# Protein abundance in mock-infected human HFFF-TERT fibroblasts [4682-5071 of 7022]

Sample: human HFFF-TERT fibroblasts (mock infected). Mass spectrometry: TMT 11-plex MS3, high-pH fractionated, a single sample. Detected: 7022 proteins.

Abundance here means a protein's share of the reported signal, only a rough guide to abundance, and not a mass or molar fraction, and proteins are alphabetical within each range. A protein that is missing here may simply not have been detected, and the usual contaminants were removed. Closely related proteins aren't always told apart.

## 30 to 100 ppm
symbol,accession,protein
ACACB,O00763,Acetyl-CoA carboxylase 2
ACOT8,O14734,Acyl-coenzyme A thioesterase 8
ACP2,P11117,Lysosomal acid phosphatase
ADGRA2,Q96PE1,Adhesion G protein-coupled receptor A2
AFTPH,Q6ULP2,Aftiphilin
AGAP3,Q96P47,"Arf-GAP with GTPase, ANK repeat and PH domain-containing protein 3"
ALG11,Q2TAA5,"GDP-Man:Man(3)GlcNAc(2)-PP-Dol alpha-1,2-mannosyltransferase"
AP1S1,P61966,AP-1 complex subunit sigma-1A
ARF5,P84085,ADP-ribosylation factor 5
ARID4A,P29374,AT-rich interactive domain-containing protein 4A
AS3MT,Q9HBK9,Arsenite methyltransferase
ATP11B,Q9Y2G3,Phospholipid-transporting ATPase IF
ATXN1,P54253,Ataxin-1
AUP1,Q9Y679,Lipid droplet-regulating VLDL assembly factor AUP1
BACH1,O14867,Transcription regulator protein BACH1
BAX,Q07812,Apoptosis regulator BAX
BNIP3L,O60238,BCL2/adenovirus E1B 19 kDa protein-interacting protein 3-like
BOD1,Q96IK1,Biorientation of chromosomes in cell division protein 1
BRCC3,P46736,Lys-63-specific deubiquitinase BRCC36
C12orf57,Q99622,Protein C10
CAAP1,Q9H8G2,Caspase activity and apoptosis inhibitor 1
CCDC137,Q6PK04,Coiled-coil domain-containing protein 137
CCDC57,Q2TAC2,Coiled-coil domain-containing protein 57
CDKN1B,P46527,Cyclin-dependent kinase inhibitor 1B
CDR2L,Q86X02,Cerebellar degeneration-related protein 2-like
CEP112,Q8N8E3,Centrosomal protein of 112 kDa
CETN2,P41208,Centrin-2
CHM,P24386,Rab proteins geranylgeranyltransferase component A 1
CHMP6,Q96FZ7,Charged multivesicular body protein 6
CHURC1,Q8WUH1,Protein Churchill
CLNS1A,P54105,Methylosome subunit pICln
CNOT11,Q9UKZ1,CCR4-NOT transcription complex subunit 11
CNOT9,Q92600,CCR4-NOT transcription complex subunit 9
COL4A1,P02462,Collagen alpha-1(IV) chain
COMMD3,Q9UBI1,COMM domain-containing protein 3
COMMD6,Q7Z4G1,COMM domain-containing protein 6
COX17,Q14061,Cytochrome c oxidase copper chaperone
COX7A2,P14406,"Cytochrome c oxidase subunit 7A2, mitochondrial"
CPQ,Q9Y646,Carboxypeptidase Q
CPSF4,O95639,Cleavage and polyadenylation specificity factor subunit 4
CREB3L1,Q96BA8,Cyclic AMP-responsive element-binding protein 3-like protein 1
CRIP2,P52943,Cysteine-rich protein 2
DAAM1,Q9Y4D1,Disheveled-associated activator of morphogenesis 1
DAXX,Q9UER7,Death domain-associated protein 6
DCAF16,Q9NXF7,DDB1- and CUL4-associated factor 16
DCAF8,Q5TAQ9,DDB1- and CUL4-associated factor 8
DCUN1D4,Q92564,DCN1-like protein 4
DEGS1,O15121,Sphingolipid delta(4)-desaturase DES1
DENND4C,Q5VZ89,DENN domain-containing protein 4C
DMXL1,Q9Y485,DmX-like protein 1
DMXL2,Q8TDJ6,DmX-like protein 2
DNMT3A,Q9Y6K1,DNA (cytosine-5)-methyltransferase 3A
DOHH,Q9BU89,Deoxyhypusine hydroxylase
DPY19L1,Q2PZI1,Protein C-mannosyl-transferase DPY19L1
DSN1,Q9H410,Kinetochore-associated protein DSN1 homolog
DYRK1A,Q13627,Dual specificity tyrosine-phosphorylation-regulated kinase 1A
EBAG9,O00559,Receptor-binding cancer antigen expressed on SiSo cells
ECM1,Q16610,Extracellular matrix protein 1
ECT2,Q9H8V3,Protein ECT2
EFR3A,Q14156,Protein EFR3 homolog A
EIF1AD,Q8N9N8,Probable RNA-binding protein EIF1AD
ENDOG,Q14249,"Endonuclease G, mitochondrial"
EXOC6,Q8TAG9,Exocyst complex component 6
EZH2,Q15910,Histone-lysine N-methyltransferase EZH2
FADD,Q13158,FAS-associated death domain protein
FBXO28,Q9NVF7,F-box only protein 28
FBXW8,Q8N3Y1,F-box/WD repeat-containing protein 8
FDX1,P10109,"Adrenodoxin, mitochondrial"
FEZ2,Q9UHY8,Fasciculation and elongation protein zeta-2
FMNL1,O95466,Formin-like protein 1
FNBP4,Q8N3X1,Formin-binding protein 4
FZD7,O75084,Frizzled-7
GABARAPL2,P60520,Gamma-aminobutyric acid receptor-associated protein-like 2
GADD45GIP1,Q8TAE8,Large ribosomal subunit protein mL64
GDF6,Q6KF10,Growth/differentiation factor 6
GNAQ,P50148,Guanine nucleotide-binding protein G(q) subunit alpha
GNG5,P63218,Guanine nucleotide-binding protein G(I)/G(S)/G(O) subunit gamma-5
GRB10,Q13322,Growth factor receptor-bound protein 10
GTF3C6,Q969F1,General transcription factor 3C polypeptide 6
GTPBP10,A4D1E9,GTP-binding protein 10
GUSB,P08236,Beta-glucuronidase
HDAC6,Q9UBN7,Protein deacetylase HDAC6
HELLS,Q9NRZ9,Lymphoid-specific helicase
HIKESHI,Q53FT3,Protein Hikeshi
HIRIP3,Q9BW71,HIRA-interacting protein 3
HMCES,Q96FZ2,Abasic site processing protein HMCES
HPS3,Q969F9,BLOC-2 complex member HPS3
IDUA,P35475,Alpha-L-iduronidase
IFRD1,O00458,Interferon-related developmental regulator 1
IFT172,Q9UG01,Intraflagellar transport protein 172 homolog
INHBA,P08476,Inhibin beta A chain
INTS8,Q75QN2,Integrator complex subunit 8
IQSEC2,Q5JU85,IQ motif and SEC7 domain-containing protein 2
IRF9,Q00978,Interferon regulatory factor 9
ISYNA1,Q9NPH2,Inositol-3-phosphate synthase 1
KCTD3,Q9Y597,BTB/POZ domain-containing protein KCTD3
KCTD5,Q9NXV2,BTB/POZ domain-containing protein KCTD5
KNSTRN,Q9Y448,Small kinetochore-associated protein
LDLRAP1,Q5SW96,Low density lipoprotein receptor adapter protein 1
LIN7C,Q9NUP9,Protein lin-7 homolog C
LRCH4,O75427,Leucine-rich repeat and calponin homology domain-containing protein 4
LRRC8D,Q7L1W4,Volume-regulated anion channel subunit LRRC8D
LRRC8E,Q6NSJ5,Volume-regulated anion channel subunit LRRC8E
MAGT1,Q9H0U3,Dolichyl-diphosphooligosaccharide--protein glycosyltransferase subunit MAGT1
MAN1A2,O60476,"Mannosyl-oligosaccharide 1,2-alpha-mannosidase IB"
MAZ,P56270,Myc-associated zinc finger protein
MEAF6,Q9HAF1,Chromatin modification-related protein MEAF6
MED14,O60244,Mediator of RNA polymerase II transcription subunit 14
MED8,Q96G25,Mediator of RNA polymerase II transcription subunit 8
METTL2A,Q96IZ6,tRNA N(3)-cytidine methyltransferase METTL2A
MGME1,Q9BQP7,Mitochondrial genome maintenance exonuclease 1
MIEF1,Q9NQG6,Mitochondrial dynamics protein MIEF1
MLF2,Q15773,Myeloid leukemia factor 2
MRGBP,Q9NV56,MRG/MORF4L-binding protein
MRPL18,Q9H0U6,Large ribosomal subunit protein uL18m
MRPL43,Q8N983,Large ribosomal subunit protein mL43
MRPL49,Q13405,Large ribosomal subunit protein mL49
MRPS18B,Q9Y676,Small ribosomal subunit protein mS40
MSTO1,Q9BUK6,Protein misato homolog 1
MTM1,Q13496,Myotubularin
NAA16,Q6N069,"N-alpha-acetyltransferase 16, NatA auxiliary subunit"
NDUFAF7,Q7L592,"Protein arginine methyltransferase NDUFAF7, mitochondrial"
NHSL1,Q5SYE7,NHS-like protein 1
NIN,Q8N4C6,Ninein
NLE1,Q9NVX2,Notchless protein homolog 1
NPM3,O75607,Nucleoplasmin-3
NR2F1,P10589,COUP transcription factor 1
NRAS,P01111,GTPase NRas
NSD3,Q9BZ95,Histone-lysine N-methyltransferase NSD3
NUDT1,P36639,Oxidized purine nucleoside triphosphate hydrolase
OBSL1,O75147,Obscurin-like protein 1
P4HTM,Q9NXG6,Transmembrane prolyl 4-hydroxylase
PAAF1,Q9BRP4,Proteasomal ATPase-associated factor 1
PCDH18,Q9HCL0,Protocadherin-18
PDRG1,Q9NUG6,p53 and DNA damage-regulated protein 1
PEX11B,O96011,Peroxisomal membrane protein 11B
PHF23,Q9BUL5,PHD finger protein 23
PHRF1,Q9P1Y6,PHD and RING finger domain-containing protein 1
PIP5K1C,O60331,Phosphatidylinositol 4-phosphate 5-kinase type-1 gamma
PIR,O00625,Pirin
PLEKHM2,Q8IWE5,Pleckstrin homology domain-containing family M member 2
PM20D2,Q8IYS1,Xaa-Arg dipeptidase
PNO1,Q9NRX1,RNA-binding protein PNO1
POLR2D,O15514,DNA-directed RNA polymerase II subunit RPB4
PPP1R2,P41236,Protein phosphatase inhibitor 2
PPP1R9A,Q9ULJ8,Neurabin-1
PPP2R3A,Q06190,Serine/threonine-protein phosphatase 2A regulatory subunit B'' subunit alpha
PPT1,P50897,Palmitoyl-protein thioesterase 1
PRKD2,Q9BZL6,Serine/threonine-protein kinase D2
PRNP,P04156,Major prion protein
PTPRS,Q13332,Receptor-type tyrosine-protein phosphatase S
R3HDM1,Q15032,R3H domain-containing protein 1
R3HDM4,Q96D70,R3H domain-containing protein 4
RAB9A,P51151,Ras-related protein Rab-9A
RABEPK,Q7Z6M1,Rab9 effector protein with kelch motifs
RAD17,O75943,Cell cycle checkpoint protein RAD17
RALBP1,Q15311,RalA-binding protein 1
RANBP10,Q6VN20,Ran-binding protein 10
RAP2C,Q9Y3L5,Ras-related protein Rap-2c
RGPD5,Q99666,RANBP2-like and GRIP domain-containing protein 5/6
RNASEH2C,Q8TDP1,Ribonuclease H2 subunit C
RNF167,Q9H6Y7,E3 ubiquitin-protein ligase RNF167
RPAP1,Q9BWH6,RNA polymerase II-associated protein 1
RPIA,P49247,Ribose-5-phosphate isomerase
RPS6KA1,Q15418,Ribosomal protein S6 kinase alpha-1
SAMD9,Q5K651,Sterile alpha motif domain-containing protein 9
SAV1,Q9H4B6,Protein salvador homolog 1
SCML2,Q9UQR0,Sex comb on midleg-like protein 2
SDE2,Q6IQ49,Splicing regulator SDE2
SELENOS,Q9BQE4,Selenoprotein S
SEMA3B,Q13214,Semaphorin-3B
SEPTIN5,Q99719,Septin-5
SESTD1,Q86VW0,SEC14 domain and spectrin repeat-containing protein 1
SH3D19,Q5HYK7,SH3 domain-containing protein 19
SIK2,Q9H0K1,Serine/threonine-protein kinase SIK2
SLC17A5,Q9NRA2,Sialin
SLC30A1,Q9Y6M5,Proton-coupled zinc antiporter SLC30A1
SLC9A1,P19634,Sodium/hydrogen exchanger 1
SLIT2,O94813,Slit homolog 2 protein
SMARCAL1,Q9NZC9,SWI/SNF-related matrix-associated actin-dependent regulator of chromatin subfamily A-like protein 1
SMARCD1,Q96GM5,SWI/SNF-related matrix-associated actin-dependent regulator of chromatin subfamily D member 1
SMG9,Q9H0W8,Nonsense-mediated mRNA decay factor SMG9
SNRPE,P62304,Small nuclear ribonucleoprotein E
SNX25,Q9H3E2,Sorting nexin-25
SNX30,Q5VWJ9,Sorting nexin-30
SP3,Q02447,Transcription factor Sp3
SPOUT1,Q5T280,28S rRNA (uridine-N(3))-methyltransferase
SPPL2A,Q8TCT8,Signal peptide peptidase-like 2A
SPR,P35270,Sepiapterin reductase
SSR2,P43308,Translocon-associated protein subunit beta
STARD9,Q9P2P6,StAR-related lipid transfer protein 9
STK11,Q15831,Serine/threonine-protein kinase STK11
STK17A,Q9UEE5,Serine/threonine-protein kinase 17A
SUMF1,Q8NBK3,Formylglycine-generating enzyme
TACC2,O95359,Transforming acidic coiled-coil-containing protein 2
TAF1,P21675,Transcription initiation factor TFIID subunit 1
TAF6L,Q9Y6J9,TAF6-like RNA polymerase II p300/CBP-associated factor-associated factor 65 kDa subunit 6L
TECPR1,Q7Z6L1,Tectonin beta-propeller repeat-containing protein 1
TELO2,Q9Y4R8,Telomere length regulation protein TEL2 homolog
TEP1,Q99973,Telomerase protein component 1
TEX264,Q9Y6I9,Testis-expressed protein 264
TFCP2,Q12800,Alpha-globin transcription factor CP2
TFDP1,Q14186,Transcription factor Dp-1
TFE3,P19532,Transcription factor E3
TFPI,P10646,Tissue factor pathway inhibitor
TMEM11,P17152,"Transmembrane protein 11, mitochondrial"
TMEM115,Q12893,Transmembrane protein 115
TMEM70,Q9BUB7,"Transmembrane protein 70, mitochondrial"
TRAPPC2L,Q9UL33,Trafficking protein particle complex subunit 2-like protein
TRAPPC5,Q8IUR0,Trafficking protein particle complex subunit 5
TRIM2,Q9C040,Tripartite motif-containing protein 2
TRIM38,O00635,E3 ubiquitin-protein ligase TRIM38
TRMT11,Q7Z4G4,tRNA (guanine(10)-N(2))-methyltransferase TRMT11
TRO,Q12816,Trophinin
TSPAN6,O43657,Tetraspanin-6
TTC21B,Q7Z4L5,Tetratricopeptide repeat protein 21B
TTC9C,Q8N5M4,Tetratricopeptide repeat protein 9C
TUBGCP6,Q96RT7,Gamma-tubulin complex component 6
TVP23B,Q9NYZ1,Golgi apparatus membrane protein TVP23 homolog B
TXNL4B,Q9NX01,Thioredoxin-like protein 4B
UBE2Q1,Q7Z7E8,Ubiquitin-conjugating enzyme E2 Q1
UBE3B,Q7Z3V4,Ubiquitin-protein ligase E3B
UBXN2B,Q14CS0,UBX domain-containing protein 2B
ULBP3,Q9BZM4,UL16-binding protein 3
URGCP,Q8TCY9,Up-regulator of cell proliferation
VPS37C,A5D8V6,Vacuolar protein sorting-associated protein 37C
VPS52,Q8N1B4,Vacuolar protein sorting-associated protein 52 homolog
WASHC3,Q9Y3C0,WASH complex subunit 3
WDR20,Q8TBZ3,WD repeat-containing protein 20
WDR7,Q9Y4E6,WD repeat-containing protein 7
WIPF1,O43516,WAS/WASL-interacting protein family member 1
WRAP53,Q9BUR4,Telomerase Cajal body protein 1
XPNPEP3,Q9NQH7,Xaa-Pro aminopeptidase 3
ZBTB4,Q9P1Z0,Zinc finger and BTB domain-containing protein 4
ZFYVE19,Q96K21,Abscission/NoCut checkpoint regulator
ZGPAT,Q8N5A5,Zinc finger CCCH-type with G patch domain-containing protein
ZNF280C,Q8ND82,Zinc finger protein 280C
ZNF384,Q8TF68,Zinc finger protein 384

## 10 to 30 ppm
gene,protein_id,protein_name
AAGAB,Q6PD74,Alpha- and gamma-adaptin-binding protein p34
AARS2,Q5JTZ9,"Alanine--tRNA ligase, mitochondrial"
ABCC5,O15440,ATP-binding cassette sub-family C member 5
ABLIM1,O14639,Actin-binding LIM protein 1
AKAP6,Q13023,A-kinase anchor protein 6
AKR1C3,P42330,Aldo-keto reductase family 1 member C3
AMIGO2,Q86SJ2,Amphoterin-induced protein 2
ANKRD26,Q9UPS8,Ankyrin repeat domain-containing protein 26
ANKRD40,Q6AI12,Ankyrin repeat domain-containing protein 40
ANTXR2,P58335,Anthrax toxin receptor 2
APLF,Q8IW19,Aprataxin and PNK-like factor
ARL6IP1,Q15041,ADP-ribosylation factor-like protein 6-interacting protein 1
ARL6IP4,Q66PJ3,ADP-ribosylation factor-like protein 6-interacting protein 4
ATG3,Q9NT62,Ubiquitin-like-conjugating enzyme ATG3
ATP5F1D,P30049,"ATP synthase F(1) complex subunit delta, mitochondrial"
ATXN7L3B,Q96GX2,Ataxin-7-like protein 3B
BRMS1L,Q5PSV4,Breast cancer metastasis-suppressor 1-like protein
C19orf47,Q8N9M1,Uncharacterized protein C19orf47
C5orf22,Q49AR2,UPF0489 protein C5orf22
CCDC134,Q9H6E4,Coiled-coil domain-containing protein 134
CCND1,P24385,G1/S-specific cyclin-D1
CEP250,Q9BV73,Centrosome-associated protein CEP250
CEP43,O95684,Centrosomal protein 43
CERCAM,Q5T4B2,Inactive glycosyltransferase 25 family member 3
CFAP97,Q9P2B7,Cilia- and flagella-associated protein 97
CHPF,Q8IZ52,Chondroitin sulfate synthase 2
CHRM2,P08172,Muscarinic acetylcholine receptor M2
CHUK,O15111,Inhibitor of nuclear factor kappa-B kinase subunit alpha
CIC,Q96RK0,Protein capicua homolog
CMBL,Q96DG6,Carboxymethylenebutenolidase homolog
COMMD8,Q9NX08,COMM domain-containing protein 8
CST3,P01034,Cystatin-C
DCXR,Q7Z4W1,L-xylulose reductase
DDI2,Q5TDH0,Protein DDI1 homolog 2
DDX49,Q9Y6V7,Probable ATP-dependent RNA helicase DDX49
DGKZ,Q13574,Diacylglycerol kinase zeta
DHRS7B,Q6IAN0,Dehydrogenase/reductase SDR family member 7B
DNAJC21,Q5F1R6,DnaJ homolog subfamily C member 21
DNAJC25,Q9H1X3,DnaJ homolog subfamily C member 25
DUS2,Q9NX74,tRNA-dihydrouridine(20) synthase [NAD(P)+]-like
DVL3,Q92997,Segment polarity protein dishevelled homolog DVL-3
EIPR1,Q53HC9,EARP and GARP complex-interacting protein 1
ELP3,Q9H9T3,Elongator complex protein 3
ERI1,Q8IV48,3'-5' exoribonuclease 1
FABP4,P15090,"Fatty acid-binding protein, adipocyte"
FAM118B,Q9BPY3,Protein FAM118B
FAM162A,Q96A26,Protein FAM162A
FBXO38,Q6PIJ6,F-box only protein 38
FIGNL1,Q6PIW4,Fidgetin-like protein 1
FOSL2,P15408,Fos-related antigen 2
GABPB1,Q06547,GA-binding protein subunit beta-1
GGA1,Q9UJY5,ADP-ribosylation factor-binding protein GGA1
GGNBP2,Q9H3C7,Gametogenetin-binding protein 2
GNAI1,P63096,Guanine nucleotide-binding protein G(i) subunit alpha-1
GON7,Q9BXV9,EKC/KEOPS complex subunit GON7
GPALPP1,Q8IXQ4,GPALPP motifs-containing protein 1
GPCPD1,Q9NPB8,Glycerophosphocholine phosphodiesterase GPCPD1
GUF1,Q8N442,"Translation factor GUF1, mitochondrial"
HGH1,Q9BTY7,Protein HGH1 homolog
INTS7,Q9NVH2,Integrator complex subunit 7
IQSEC1,Q6DN90,IQ motif and SEC7 domain-containing protein 1
KANSL3,Q9P2N6,KAT8 regulatory NSL complex subunit 3
KTI12,Q96EK9,Protein KTI12 homolog
LATS1,O95835,Serine/threonine-protein kinase LATS1
LBH,Q53QV2,Protein LBH
LENG1,Q96BZ8,Leukocyte receptor cluster member 1
MADD,Q8WXG6,MAP kinase-activating death domain protein
MAP4K3,Q8IVH8,Mitogen-activated protein kinase kinase kinase kinase 3
MARCHF7,Q9H992,E3 ubiquitin-protein ligase MARCHF7
MCEE,Q96PE7,"Methylmalonyl-CoA epimerase, mitochondrial"
MCUR1,Q96AQ8,Mitochondrial calcium uniporter regulator 1
MED17,Q9NVC6,Mediator of RNA polymerase II transcription subunit 17
MED24,O75448,Mediator of RNA polymerase II transcription subunit 24
MGA,Q8IWI9,MAX gene-associated protein
MIB2,Q96AX9,E3 ubiquitin-protein ligase MIB2
MIEN1,Q9BRT3,Migration and invasion enhancer 1
MMAB,Q96EY8,Corrinoid adenosyltransferase MMAB
MOB3A,Q96BX8,MOB kinase activator 3A
MRPL14,Q6P1L8,Large ribosomal subunit protein uL14m
MRPS7,Q9Y2R9,Small ribosomal subunit protein uS7m
NADK2,Q4G0N4,"NAD kinase 2, mitochondrial"
NAGPA,Q9UK23,N-acetylglucosamine-1-phosphodiester alpha-N-acetylglucosaminidase
NARS2,Q96I59,Asparaginyl-tRNA synthetase
NDEL1,Q9GZM8,Nuclear distribution protein nudE-like 1
NDUFB4,O95168,NADH dehydrogenase [ubiquinone] 1 beta subcomplex subunit 4
NECAP1,Q8NC96,Adaptin ear-binding coat-associated protein 1
NIPSNAP2,O75323,Protein NipSnap homolog 2
NT5DC2,Q9H857,5'-nucleotidase domain-containing protein 2
NUBP2,Q9Y5Y2,Cytosolic Fe-S cluster assembly factor NUBP2
NUSAP1,Q9BXS6,Nucleolar and spindle-associated protein 1
OARD1,Q9Y530,ADP-ribose glycohydrolase OARD1
OSMR,Q99650,Oncostatin-M-specific receptor subunit beta
OTUD6B,Q8N6M0,Deubiquitinase OTUD6B
PBX3,P40426,Pre-B-cell leukemia transcription factor 3
PDGFRA,P16234,Platelet-derived growth factor receptor alpha
PHLDA2,Q53GA4,Pleckstrin homology-like domain family A member 2
PIAS1,O75925,E3 SUMO-protein ligase PIAS1
PIGG,Q5H8A4,"GPI ethanolamine phosphate transferase 2, catalytic subunit"
PIGN,O95427,GPI ethanolamine phosphate transferase 1
PKMYT1,Q99640,Membrane-associated tyrosine- and threonine-specific cdc2-inhibitory kinase
PLEKHM1,Q9Y4G2,Pleckstrin homology domain-containing family M member 1
POLRMT,O00411,"DNA-directed RNA polymerase, mitochondrial"
POP4,O95707,Ribonuclease P protein subunit p29
PPFIA2,O75334,Liprin-alpha-2
PPP2R5A,Q15172,Serine/threonine-protein phosphatase 2A 56 kDa regulatory subunit alpha isoform
PRKAG2,Q9UGJ0,5'-AMP-activated protein kinase subunit gamma-2
PRRX2,Q99811,Paired mesoderm homeobox protein 2
PRXL2C,Q7RTV5,Peroxiredoxin-like 2C
RFLNB,Q8N5W9,Refilin-B
RIOK3,O14730,Serine/threonine-protein kinase RIO3
RMDN2,Q96LZ7,Regulator of microtubule dynamics protein 2
RPL39,P62891,Large ribosomal subunit protein eL39
RSRC1,Q96IZ7,Serine/Arginine-related protein 53
RUSF1,Q96GQ5,RUS family member 1
SAP30,O75446,Histone deacetylase complex subunit SAP30
SEC61B,P60468,Protein transport protein Sec61 subunit beta
SKA1,Q96BD8,SKA complex subunit 1
SLX9,Q9NSI2,Ribosome biogenesis protein SLX9 homolog
SRC,P12931,Proto-oncogene tyrosine-protein kinase Src
STK11IP,Q8N1F8,Serine/threonine-protein kinase 11-interacting protein
TAF7,Q15545,Transcription initiation factor TFIID subunit 7
TFB2M,Q9H5Q4,"Dimethyladenosine transferase 2, mitochondrial"
TLE3,Q04726,Transducin-like enhancer protein 3
TMEM237,Q96Q45,Transmembrane protein 237
TNFRSF11B,O00300,Tumor necrosis factor receptor superfamily member 11B
TOE1,Q96GM8,Target of EGR1 protein 1
TOP3A,Q13472,DNA topoisomerase 3-alpha
TRAF3IP1,Q8TDR0,TRAF3-interacting protein 1
TRHDE,Q9UKU6,Thyrotropin-releasing hormone-degrading ectoenzyme
TRIR,Q9BQ61,Telomerase RNA component interacting RNase
TRNAU1AP,Q9NX07,tRNA selenocysteine 1-associated protein 1
TRPS1,Q9UHF7,Zinc finger transcription factor Trps1
TTC5,Q8N0Z6,Tetratricopeptide repeat protein 5
TTI2,Q6NXR4,TELO2-interacting protein 2
TUBGCP5,Q96RT8,Gamma-tubulin complex component 5
UBAP1,Q9NZ09,Ubiquitin-associated protein 1
UBE2A,P49459,Ubiquitin-conjugating enzyme E2 A
UBQLN1,Q9UMX0,Ubiquilin-1
UFSP2,Q9NUQ7,Ufm1-specific protease 2
UPRT,Q96BW1,Uracil phosphoribosyltransferase homolog
UQCC2,Q9BRT2,Ubiquinol-cytochrome c reductase complex assembly factor 2
USP33,Q8TEY7,Ubiquitin carboxyl-terminal hydrolase 33
UTP23,Q9BRU9,rRNA-processing protein UTP23 homolog
VEZT,Q9HBM0,Vezatin
WDR37,Q9Y2I8,WD repeat-containing protein 37
WDR62,O43379,WD repeat-containing protein 62
WRN,Q14191,Bifunctional 3'-5' exonuclease/ATP-dependent helicase WRN
ZFX,P17010,Zinc finger X-chromosomal protein
ZNF143,P52747,Zinc finger protein 143
ZNF428,Q96B54,Zinc finger protein 428
ZNF592,Q92610,Zinc finger protein 592
ZNHIT1,O43257,Zinc finger HIT domain-containing protein 1